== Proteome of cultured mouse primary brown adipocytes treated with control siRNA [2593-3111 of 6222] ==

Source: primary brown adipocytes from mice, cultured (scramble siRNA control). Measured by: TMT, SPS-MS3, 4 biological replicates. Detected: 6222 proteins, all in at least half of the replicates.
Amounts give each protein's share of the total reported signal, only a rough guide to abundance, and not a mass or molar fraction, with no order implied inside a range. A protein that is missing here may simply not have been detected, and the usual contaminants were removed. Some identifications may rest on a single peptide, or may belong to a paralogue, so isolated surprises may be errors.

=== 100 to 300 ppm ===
Dhrs3; Dusp3; Larp7; Ncbp1; Rab2b; Yipf1.

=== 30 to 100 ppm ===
Aak1; Aamp; Aarsd1; Aasdhppt; Abcb7; Abcd2; Abhd12; Acot5.
Acyp2; Adam12; Adamts1; Adck1; Adnp; Adss2; Agfg1; Ahsa2.
Ak1; Akr1b10; Aldh16a1; Alg11; Alg2; Amdhd2; Anapc5; Ano6.
Anp32b; Apex1; Appl2; Araf; Arpc1a; Arpc4; Arpin; Arpp19.
Aspa; Aspg; Atg16l1; Atg5; Atp5mc2; Atp6v1f; B2m; B4galt1.
Babam1; Bcap29; Bckdk; Bnip3; Braf; Bri3bp; Brix1; Calm2.
Capn6; Cav2; Cbx1; Ccdc6; Ccnd2; Ccnk; Ccz1; Cd99.
Cdc23; Cdc34; Cdc73; Cdk5rap2; Cdk5rap3; Celf2; Cenpv; Champ1.
Chchd6; Chid1; Chmp1a; Chmp2b; Ciao3; Cisd3; Clta; Cnbp.
Cnn1; Cnot11; Cnot4; Cnrip1; Cnst; Cog5; Col4a1; Copz2.
Coq3; Coq4; Cox14; Cox7a2; Cpped1; Cpsf1; Cpsf3; Cpsf7.
Crnkl1; Crot; Csnk1g1; Csnk2b; Ctbp2; Ctsl; Cux1; Cxadr.
Cyp27a1; Dcaf7; Dctn3; Dcun1d3; Ddi2; Ddx28; Ddx47; Deptor.
Desi2; Dgat1; Dhfr; Dnajc2; Dnmt1; Dpp9; Dse; Dusp23.
Dynll1; E2f4; Edc3; Eef1e1; Efr3a; Ehd3; Ehmt2; Eif2b2.
Eloc; Emc2; Emd; Endog; Engase; Eny2; Epb41; Epb41l1.
Epn1; Erap1; Erlin1; Esf1; Exoc1; Exoc6; Exosc3; Exosc5.
Exosc9; Extl2; F13a1; F13b; Fads3; Fam91a1; Fdx1; Fhad1.
Fhl2; Fip1l1; Fis1; Fkbp11; Fkbp2; Fndc3a; Fnta; Ftl1.
Ftsj3; Fuom; Fyttd1; Gaa; Gar1; Gfpt2; Ggct; Ggcx.
Gigyf2; Git2; Gkap1; Glmn; Gm56451; Gmds; Gmpr2; Gnao1.
Gnaq; Gpam; Grb2; Gstm1; Gstm4; Gtf2e1; Gtf3c3; Guf1.
H2-K1; Hdac1; Hdhd5; Hectd4; Herc1; Hip1; Hira; Hmgb2.
Hmgn2; Hscb; Hsdl1; Hspb1; Htt; Idi1; Igbp1; IntS13.
Ipo11; Isoc1; Itga7; Itgav; Itpa; Kif26a; Kifbp; Klhdc7a.
Klhl25; Kptn; Lamp2; Lcmt1; Ldah; Lemd3; Lgalsl; Limk1.
Lims2; Lmf1; Lrrfip2; Lsg1; Lsm12; Lsm14a; Lsm2; Lsm4.
Lypla2; Lyrm4; Lztfl1; Maged1; Man1a2; Man1b1; Man2a2; Map1s.
Map2k3; Map4k4; Map4k5; Map7d1; Mapkap1; Mapre3; Marchf5; Mcl1.
Mcm3; Med1; Med23; Methig1; Mettl26; Mical1; Micu1; Mob2.
Mob4; Mocs3; Mpi; Mre11; Mri1; Mrm2; Mrm3; Mrpl27.
Mrpl41; Mrpl42; Mrpl45; Mrpl51; Mrpl53; Mrps2; Mrps24; Mrps25.
Mrps28; Mrtfb; Msh6; Mtfmt; Mtmr6; Mtmr9; Mtnd4; Mtpn.
Myl12a; Myl6; Nadk; Nadk2; Nbea; Ncam1; Ncor1; Ndufs6.
Necap1; Nefh; Nek7; Nfib; Nfkb2; Nfu1; Nip7; Nipsnap3b.
Noc4l; Notch2; Npc2; Nptn; Nqo2; Nrp1; Nt5c; Nudt7.
Nup62; Nup85; Nvl; Ociad2; Ophn1; Osbpl8; Osbpl9; Osgepl1.
Ostf1; P2rx4; P3h3; Papss2; Parl; Pars2; Paxbp1; Pcmtd2.
Pdcl3; Pde12; Pdp2; Pex13; Pex3; Pfdn6; Pgrmc1; Phaf1.
Phykpl; Pigs; Pikfyve; Pin4; Plbd2; Plin2; Plxna1; Pm20d2.
Pnpla6; Pnpla7; Polr2e; Pom121; Ppan; Ppfia1; Ppic; Ppih.
Ppil1; Ppip5k1; Ppp1r8; Ppp4r2; Ppp4r3a; Ppwd1; Prepl; Prkaca.
Prkag2; Prmt9; Psip1; Ptcd2; Ptdss2; Pter; Ptges3; Ptgis.
Ptk7; Ptpn2; Ptprg; Ptprm; Pttg1ip; Pum2; Pura; Pus7.
Q8VE95 (UPF0598 protein C8orf82 homolog); Q9CWB7 (Glutaredoxin-like protein C5orf63 homolog); Q9CYI0 (Protein Njmu-R1); Qtrt1; Rab3d; Rabep2; Rad21; Ralgapa2.
Rassf2; Rbbp4; Rbbp6; Rbbp9; Rbfa; Rbm10; Rbm8a; Rbpms.
Rbpms2; Rcc1; Rcn2; Rdh12; Rfc3; Rhoc; Rida; Ripor1.
Rnf20; Rnf214; Rnps1; Rpia; Rpl27; Rpl34; Rps21; Rps26.
Rras2; Sacs; Scamp3; Scarb2; Sco2; Scrn3; Scyl1; Sdf2.
Sdhc; Sdr39u1; Sec61a1; Senp7; Septin10; Septin5; Septin8; Sfxn5.
Sgce; Sh3bgrl; Sirt2; Sirt5; Slc25a46; Slc25a51; Slc33a1; Slc9a1.
Smarcc1; Smarce1; Smpd4; Smpdl3a; Snf8; Snrpa1; Snrpb2; Snrpc.
Snu13; Snw1; Snx14; Snx4; Sorbs3; Spart; Sptlc2; Sra1.
Sri; Srp14; Srp19; Srpk1; Srsf4; Srsf7; Stambp; Stambpl1.
Stk39; Stx16; Stx4; Suox; Tardbp; Tatdn1; Tbc1d10b; Tbc1d22a.
Tbc1d23; Tbc1d5; Tbca; Tbcc; Tbl3; TCAIM; Tcf20; Tcirg1.
Tdrp; Tex10; Thg1l; Timm10b; Timm21; Timm23; Tjp2; Tlcd2.
Tm9sf4; Tmco1; Tmed2; Tmed7; Tmem120a; Tmem143; Tmem223; Tmem97.
Tmpo; Tomm40l; Tor1a; Tpp1; Trappc13; Trim56; Trmt1; Trmt5.
Trpv2; Tsr1; Tst; Ttc27; Ttc7b; Tuba1c; Tubb2a; Tut4.
Txlna; Txndc17; Tyw5; U2af2; Ubr1; Ufd1; Unc119; Uqcrq.
Urb1; Utp6; Vangl1; Vps26b; Vps51; Vps52; Vps53; Wars2.
Wasf2; Wdr3; Wdr45; Wdr7; Wdr77; Wdr81; Xpo4; Yap1.
Zc2hc1a; Zc3h13; Zc3h14; Zc3hc1; Zdhhc5; Zeb2; Znf598; Znfx1.
Zpr1.